# Proteome of apoptotic human T cells (1 to 229 of 2750)

Human T cells were driven into apoptosis, the programmed cell death that fragments cells into apoptotic bodies. This sample is the whole apoptotic cell material, with no pharmacological or genetic targeting of the pannexin 1 (PANX1) channel, a plasma membrane channel that limits apoptotic body formation. It serves as the cellular reference for the vesicles these cells release.

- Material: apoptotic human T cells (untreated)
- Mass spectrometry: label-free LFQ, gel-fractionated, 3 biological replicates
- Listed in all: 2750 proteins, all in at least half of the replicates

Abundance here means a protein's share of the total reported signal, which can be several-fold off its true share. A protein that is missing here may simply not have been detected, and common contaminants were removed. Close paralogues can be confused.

ACTG1 (Actin, cytoplasmic 2) [P63261]: 33000 ppm; PPIA (Peptidyl-prolyl cis-trans isomerase A) [P62937]: 22000 ppm; GAPDH (Glyceraldehyde-3-phosphate dehydrogenase) [P04406]: 20000 ppm; EEF1A1/EEF1A1P5/EEF1A2 (Elongation factor 1-alpha 1) [P68104]: 15000 ppm; HSP90AB1 (Heat shock protein HSP 90-beta) [P08238]: 10000 ppm; H2AC18/H2AC11/H2AC14/… (Histone H2A type 2-A) [Q6FI13]: 9700 ppm; PFN1 (Profilin-1) [P07737]: 9600 ppm; TUBA1B (Tubulin alpha-1B chain) [P68363]: 9400 ppm; GSTP1 (Glutathione S-transferase P) [P09211]: 8800 ppm; LDHB (L-lactate dehydrogenase B chain) [P07195]: 8800 ppm; ENO1 (Alpha-enolase) [P06733]: 8500 ppm; NME2/NME2P1 (Nucleoside diphosphate kinase B) [P22392]: 8400 ppm; RPS27A/UBC/UBB (Ubiquitin-ribosomal protein eS31 fusion protein) [P62979]: 8200 ppm; LDHA (L-lactate dehydrogenase A chain) [P00338]: 8200 ppm; STMN1 (Stathmin) [P16949]: 8000 ppm; TUBB4B (Tubulin beta-4B chain) [P68371]: 7500 ppm; HSPA8 (Heat shock cognate 71 kDa protein) [P11142]: 7300 ppm; H3C15 (Histone H3.2) [Q71DI3]: 7300 ppm; HMGB1/HMGB1P1 (High mobility group protein B1) [P09429]: 6900 ppm; PRDX1 (Peroxiredoxin-1) [Q06830]: 6200 ppm; TPT1 (Translationally-controlled tumor protein) [P13693]: 6100 ppm; TUBB (Tubulin beta chain) [P07437]: 5800 ppm; MIF (Macrophage migration inhibitory factor) [P14174]: 5700 ppm.
ALDOA (Fructose-bisphosphate aldolase A) [P04075]: 5600 ppm; H2BC13/H2BC9/H2BC15/… (Histone H2B type 1-L) [Q99880]: 5600 ppm; H4C1 (Histone H4) [P62805]: 5300 ppm; CFL1 (Cofilin-1) [P23528]: 5300 ppm; ARHGDIB (Rho GDP-dissociation inhibitor 2) [P52566]: 5100 ppm; PKM (Pyruvate kinase PKM) [P14618]: 4900 ppm; LCP1 (Plastin-2) [P13796]: 4700 ppm; RAN (GTP-binding nuclear protein Ran) [P62826]: 4700 ppm; YWHAZ (14-3-3 protein zeta/delta) [P63104]: 4600 ppm; HSPA9 (Stress-70 protein, mitochondrial) [P38646]: 4600 ppm; HSPD1 (60 kDa heat shock protein, mitochondrial) [P10809]: 4200 ppm; HSP90AA1 (Heat shock protein HSP 90-alpha) [P07900]: 4200 ppm; PGAM1 (Phosphoglycerate mutase 1) [P18669]: 4000 ppm; SOD1 (Superoxide dismutase [Cu-Zn]) [P00441]: 4000 ppm; ACTC1/ACTA1/ACTA2/… (Actin, alpha cardiac muscle 1) [P68032]: 3800 ppm; SFN (14-3-3 protein sigma) [P31947]: 3700 ppm, seen in 2 of 3; TXN (Thioredoxin) [P10599]: 3700 ppm; MDH2 (Malate dehydrogenase, mitochondrial) [P40926]: 3700 ppm; CCT2 (T-complex protein 1 subunit beta) [P78371]: 3600 ppm; HNRNPA2B1 (Heterogeneous nuclear ribonucleoproteins A2/B1) [P22626]: 3500 ppm; HSPE1 (10 kDa heat shock protein, mitochondrial) [P61604]: 3400 ppm; PGK1 (Phosphoglycerate kinase 1) [P00558]: 3300 ppm; MSN (Moesin) [P26038]: 3000 ppm.
EIF5A (Eukaryotic translation initiation factor 5A-1) [P63241]: 3000 ppm; YWHAE (14-3-3 protein epsilon) [P62258]: 3000 ppm; TKT (Transketolase) [P29401]: 2800 ppm; CORO1A (Coronin-1A) [P31146]: 2700 ppm; ADA (Adenosine deaminase) [P00813]: 2600 ppm; CCT3 (T-complex protein 1 subunit gamma) [P49368]: 2500 ppm; PARK7 (Parkinson disease protein 7) [Q99497]: 2500 ppm; SF3A3 (Splicing factor 3A subunit 3) [Q12874]: 2400 ppm; RAC2 (Ras-related C3 botulinum toxin substrate 2) [P15153]: 2400 ppm; SUMO2 (Small ubiquitin-related modifier 2) [P61956]: 2400 ppm; HMGB2 (High mobility group protein B2) [P26583]: 2400 ppm; HNRNPA1/HNRNPA1L2 (Heterogeneous nuclear ribonucleoprotein A1) [P09651]: 2400 ppm; FKBP1A (Peptidyl-prolyl cis-trans isomerase FKBP1A) [P62942]: 2300 ppm; YWHAQ (14-3-3 protein theta) [P27348]: 2300 ppm; EEF2 (Elongation factor 2) [P13639]: 2300 ppm; ARHGDIA (Rho GDP-dissociation inhibitor 1) [P52565]: 2300 ppm; TPM4 (Tropomyosin alpha-4 chain) [P67936]: 2200 ppm; HNRNPC (Heterogeneous nuclear ribonucleoproteins C1/C2) [P07910]: 2200 ppm; EIF4A1 (Eukaryotic initiation factor 4A-I) [P60842]: 2200 ppm; FLNA (Filamin-A) [P21333]: 2200 ppm; SLC25A6 (ADP/ATP translocase 3) [P12236]: 2200 ppm; EEF1G (Elongation factor 1-gamma) [P26641]: 2100 ppm; YWHAG (14-3-3 protein gamma) [P61981]: 2100 ppm.
ARF1/ARF3 (ADP-ribosylation factor 1) [P84077]: 2100 ppm; PTMA (Prothymosin alpha) [P06454]: 2000 ppm; ANP32B (Acidic leucine-rich nuclear phosphoprotein 32 family member B) [Q92688]: 2000 ppm; CALR (Calreticulin) [P27797]: 2000 ppm; HINT1 (Adenosine 5'-monophosphoramidase HINT1) [P49773]: 2000 ppm; TPI1 (Triosephosphate isomerase) [P60174]: 1900 ppm; HNRNPD (Heterogeneous nuclear ribonucleoprotein D0) [Q14103]: 1800 ppm; CCT8 (T-complex protein 1 subunit theta) [P50990]: 1800 ppm; PEBP1 (Phosphatidylethanolamine-binding protein 1) [P30086]: 1800 ppm; YWHAB (14-3-3 protein beta/alpha) [P31946]: 1800 ppm; STIP1 (Stress-induced-phosphoprotein 1) [P31948]: 1800 ppm; RPS10 (Small ribosomal subunit protein eS10) [P46783]: 1800 ppm; PCBP2 (Poly(rC)-binding protein 2) [Q15366]: 1800 ppm; PSMA3 (Proteasome subunit alpha type-3) [P25788]: 1700 ppm; PSMA5 (Proteasome subunit alpha type-5) [P28066]: 1700 ppm; CYCS (Cytochrome c) [P99999]: 1600 ppm; VAPA (Vesicle-associated membrane protein-associated protein A) [Q9P0L0]: 1600 ppm; GSTO1 (Glutathione S-transferase omega-1) [P78417]: 1600 ppm; RANBP1 (Ran-specific GTPase-activating protein) [P43487]: 1600 ppm; TBCA (Tubulin-specific chaperone A) [O75347]: 1600 ppm; HNRNPK (Heterogeneous nuclear ribonucleoprotein K) [P61978]: 1600 ppm; NCL (Nucleolin) [P19338]: 1600 ppm; RAB1A (Ras-related protein Rab-1A) [P62820]: 1600 ppm.
RPS27 (Small ribosomal subunit protein eS27) [P42677]: 1600 ppm; GPI (Glucose-6-phosphate isomerase) [P06744]: 1600 ppm; ANP32A (Acidic leucine-rich nuclear phosphoprotein 32 family member A) [P39687]: 1600 ppm; PRDX2 (Peroxiredoxin-2) [P32119]: 1600 ppm; UBA1 (Ubiquitin-like modifier-activating enzyme 1) [P22314]: 1600 ppm; PCNA (Proliferating cell nuclear antigen) [P12004]: 1600 ppm; CSE1L (Exportin-2) [P55060]: 1600 ppm; VDAC1 (Non-selective voltage-gated ion channel VDAC1) [P21796]: 1500 ppm; SLC25A3 (Solute carrier family 25 member 3) [Q00325]: 1500 ppm; PAICS (Bifunctional phosphoribosylaminoimidazole carboxylase/phosphoribosylaminoimidazole succinocarboxamide synthetase) [P22234]: 1500 ppm; PPP1CA (Serine/threonine-protein phosphatase PP1-alpha catalytic subunit) [P62136]: 1500 ppm; HSPA5 (Endoplasmic reticulum chaperone BiP) [P11021]: 1500 ppm; NEDD4 (E3 ubiquitin-protein ligase NEDD4) [P46934]: 1500 ppm; SET/SETSIP (Protein SET) [Q01105]: 1500 ppm; TAGLN2 (Transgelin-2) [P37802]: 1500 ppm; ATP5F1A (ATP synthase F(1) complex subunit alpha, mitochondrial) [P25705]: 1500 ppm; PSMA1 (Proteasome subunit alpha type-1) [P25786]: 1500 ppm; CACYBP (Calcyclin-binding protein) [Q9HB71]: 1400 ppm; UBE2N (Ubiquitin-conjugating enzyme E2 N) [P61088]: 1400 ppm; PSMB6 (Proteasome subunit beta type-6) [P28072]: 1400 ppm; RPS19 (Small ribosomal subunit protein eS19) [P39019]: 1400 ppm; PRKCSH (Glucosidase 2 subunit beta) [P14314]: 1400 ppm; EIF3A (Eukaryotic translation initiation factor 3 subunit A) [Q14152]: 1400 ppm.
RPS20 (Small ribosomal subunit protein uS10) [P60866]: 1400 ppm; RHOA (Transforming protein RhoA) [P61586]: 1400 ppm; MTPN (Myotrophin) [P58546]: 1400 ppm; AASDHPPT (L-aminoadipate-semialdehyde dehydrogenase-phosphopantetheinyl transferase) [Q9NRN7]: 1400 ppm; CCT6A (T-complex protein 1 subunit zeta) [P40227]: 1400 ppm; PSME2 (Proteasome activator complex subunit 2) [Q9UL46]: 1400 ppm; CAPZA1 (F-actin-capping protein subunit alpha-1) [P52907]: 1400 ppm; EEF1D (Elongation factor 1-delta) [P29692]: 1400 ppm; LMNB1 (Lamin-B1) [P20700]: 1300 ppm; SNRPG/SNRPGP15 (Small nuclear ribonucleoprotein G) [P62308]: 1300 ppm; CCT5 (T-complex protein 1 subunit epsilon) [P48643]: 1300 ppm; PTBP1 (Polypyrimidine tract-binding protein 1) [P26599]: 1300 ppm; RAB11B (Ras-related protein Rab-11B) [Q15907]: 1300 ppm; FABP5 (Fatty acid-binding protein 5) [Q01469]: 1300 ppm; NPM1 (Nucleophosmin) [P06748]: 1300 ppm; RAB6A (Ras-related protein Rab-6A) [P20340]: 1300 ppm; KHSRP (Far upstream element-binding protein 2) [Q92945]: 1300 ppm; TALDO1 (Transaldolase) [P37837]: 1300 ppm; RPS14 (Small ribosomal subunit protein uS11) [P62263]: 1300 ppm; DYNLL1 (Dynein light chain 1, cytoplasmic) [P63167]: 1300 ppm; EEF1B2 (Elongation factor 1-beta) [P24534]: 1200 ppm; NUDC (Nuclear migration protein nudC) [Q9Y266]: 1200 ppm; ATP5F1B (ATP synthase F(1) complex subunit beta, mitochondrial) [P06576]: 1200 ppm.
PSMA2 (Proteasome subunit alpha type-2) [P25787]: 1200 ppm; DUT (Deoxyuridine 5'-triphosphate nucleotidohydrolase, mitochondrial) [P33316]: 1200 ppm; MYL6 (Myosin light polypeptide 6) [P60660]: 1200 ppm; PSMB2 (Proteasome subunit beta type-2) [P49721]: 1200 ppm; DNAJA1 (DnaJ homolog subfamily A member 1) [P31689]: 1200 ppm; TMEM109 (Voltage-gated monoatomic cation channel TMEM109) [Q9BVC6]: 1200 ppm; PSMA6 (Proteasome subunit alpha type-6) [P60900]: 1200 ppm; SEPTIN1 (Septin-1) [Q8WYJ6]: 1200 ppm; SNRPD2 (Small nuclear ribonucleoprotein Sm D2) [P62316]: 1200 ppm; PSMB4 (Proteasome subunit beta type-4) [P28070]: 1200 ppm; RPS12 (Small ribosomal subunit protein eS12) [P25398]: 1200 ppm; PSMA7 (Proteasome subunit alpha type-7) [O14818]: 1100 ppm; PAFAH1B3 (Platelet-activating factor acetylhydrolase IB subunit alpha1) [Q15102]: 1100 ppm; NME1 (Nucleoside diphosphate kinase A) [P15531]: 1100 ppm; ACTN1 (Alpha-actinin-1) [P12814]: 1100 ppm; NASP (Nuclear autoantigenic sperm protein) [P49321]: 1100 ppm; SH3BGRL3 (SH3 domain-binding glutamic acid-rich-like protein 3) [Q9H299]: 1100 ppm; XRCC6 (X-ray repair cross-complementing protein 6) [P12956]: 1100 ppm; YBX1 (Y-box-binding protein 1) [P67809]: 1100 ppm; GDI2 (Rab GDP dissociation inhibitor beta) [P50395]: 1100 ppm; PTGES3 (Prostaglandin E synthase 3) [Q15185]: 1100 ppm; TCP1 (T-complex protein 1 subunit alpha) [P17987]: 1100 ppm; RPSA (Small ribosomal subunit protein uS2) [P08865]: 1100 ppm.
PSMA4 (Proteasome subunit alpha type-4) [P25789]: 1100 ppm; CCT4 (T-complex protein 1 subunit delta) [P50991]: 1000 ppm; ABRACL (Costars family protein ABRACL) [Q9P1F3]: 1000 ppm; ATP5PB (ATP synthase peripheral stalk subunit b, mitochondrial) [P24539]: 1000 ppm; ATP5MG (ATP synthase F(0) complex subunit g, mitochondrial) [O75964]: 1000 ppm; RAP1B/RAP1BL (Ras-related protein Rap-1b) [P61224]: 1000 ppm; UBE2I (SUMO-conjugating enzyme UBC9) [P63279]: 1000 ppm; HTATSF1 (17S U2 SnRNP complex component HTATSF1) [O43719]: 1000 ppm; EZR (Ezrin) [P15311]: 1000 ppm; TSN (Translin) [Q15631]: 1000 ppm; MAGOHB (Protein mago nashi homolog 2) [Q96A72]: 1000 ppm; CCT7 (T-complex protein 1 subunit eta) [Q99832]: 1000 ppm; HNRNPU (Heterogeneous nuclear ribonucleoprotein U) [Q00839]: 1000 ppm; SNRPE (Small nuclear ribonucleoprotein E) [P62304]: 1000 ppm; WDR1 (WD repeat-containing protein 1) [O75083]: 1000 ppm; AHCYL1 (S-adenosylhomocysteine hydrolase-like protein 1) [O43865]: 1000 ppm; UBE2V2 (Ubiquitin-conjugating enzyme E2 variant 2) [Q15819]: 1000 ppm; PDIA6 (Protein disulfide-isomerase A6) [Q15084]: 990 ppm; MDH1 (Malate dehydrogenase, cytoplasmic) [P40925]: 990 ppm; VDAC2 (Non-selective voltage-gated ion channel VDAC2) [P45880]: 990 ppm; GNB1 (Guanine nucleotide-binding protein G(I)/G(S)/G(T) subunit beta-1) [P62873]: 980 ppm; RPS5 (Small ribosomal subunit protein uS7) [P46782]: 980 ppm; RAB7A (Ras-related protein Rab-7a) [P51149]: 980 ppm.
CANX (Calnexin) [P27824]: 970 ppm; RPS3A (Small ribosomal subunit protein eS1) [P61247]: 960 ppm; MYH9 (Myosin-9) [P35579]: 960 ppm; PSMB5 (Proteasome subunit beta type-5) [P28074]: 950 ppm; CLIC1 (Chloride intracellular channel protein 1) [O00299]: 950 ppm; GOT2 (Aspartate aminotransferase, mitochondrial) [P00505]: 950 ppm; PSMB3 (Proteasome subunit beta type-3) [P49720]: 950 ppm; PPA1 (Inorganic pyrophosphatase) [Q15181]: 950 ppm; PCBP1 (Poly(rC)-binding protein 1) [Q15365]: 950 ppm; RBM8A (RNA-binding protein 8A) [Q9Y5S9]: 940 ppm; MBNL1/MBNL2 (Muscleblind-like protein 1) [Q9NR56]: 940 ppm; RPS6 (Small ribosomal subunit protein eS6) [P62753]: 940 ppm; CLTC (Clathrin heavy chain 1) [Q00610]: 940 ppm; CSTB (Cystatin-B) [P04080]: 930 ppm; RACK1 (Small ribosomal subunit protein RACK1) [P63244]: 930 ppm; RBBP4 (Histone-binding protein RBBP4) [Q09028]: 930 ppm; HADH (Hydroxyacyl-coenzyme A dehydrogenase, mitochondrial) [Q16836]: 930 ppm; ATP5PO (ATP synthase peripheral stalk subunit OSCP, mitochondrial) [P48047]: 920 ppm; HSPA4 (Heat shock 70 kDa protein 4) [P34932]: 910 ppm; BOLA2 (BolA-like protein 2) [Q9H3K6]: 910 ppm; AHCY (Adenosylhomocysteinase) [P23526]: 910 ppm; HSP90AB2P (Putative heat shock protein HSP 90-beta 2) [Q58FF8]: 900 ppm; ESD (S-formylglutathione hydrolase) [P10768]: 900 ppm.
PSME1 (Proteasome activator complex subunit 1) [Q06323]: 900 ppm; TUBB8 (Tubulin beta-8 chain) [Q3ZCM7]: 890 ppm; PGD (6-phosphogluconate dehydrogenase, decarboxylating) [P52209]: 890 ppm; CDC42 (Cell division control protein 42 homolog) [P60953]: 890 ppm; HSP90B1 (Endoplasmin) [P14625]: 880 ppm; SNRPD1 (Small nuclear ribonucleoprotein Sm D1) [P62314]: 880 ppm; TPM3 (Tropomyosin alpha-3 chain) [P06753]: 880 ppm; APRT (Adenine phosphoribosyltransferase) [P07741]: 880 ppm; ELOC (Elongin-C) [Q15369]: 870 ppm; RPS16 (Small ribosomal subunit protein uS9) [P62249]: 870 ppm; PSMB8 (Proteasome subunit beta type-8) [P28062]: 870 ppm; EIF3H (Eukaryotic translation initiation factor 3 subunit H) [O15372]: 860 ppm; P4HB (Protein disulfide-isomerase) [P07237]: 860 ppm; XRCC5 (X-ray repair cross-complementing protein 5) [P13010]: 860 ppm; RPS7 (Small ribosomal subunit protein eS7) [P62081]: 850 ppm; FKBP4 (Peptidyl-prolyl cis-trans isomerase FKBP4) [Q02790]: 850 ppm; C1QBP (Complement component 1 Q subcomponent-binding protein, mitochondrial) [Q07021]: 850 ppm; PSAT1 (Phosphoserine aminotransferase) [Q9Y617]: 840 ppm; CBFB (Core-binding factor subunit beta) [Q13951]: 830 ppm; OXCT1 (Succinyl-CoA:3-ketoacid coenzyme A transferase 1, mitochondrial) [P55809]: 830 ppm; SLC25A5 (ADP/ATP translocase 2) [P05141]: 830 ppm; SNRPD3 (Small nuclear ribonucleoprotein Sm D3) [P62318]: 830 ppm.

Abundant cytosolic proteins lead the list: actin, cyclophilin A (PPIA), GAPDH, elongation factor 1-alpha and glycolytic enzymes such as enolase, lactate dehydrogenases and aldolase. Histones and HMGB1 also rank highly, and leukocyte proteins such as ARHGDIB and plastin-2 (LCP1) reflect the T-cell origin.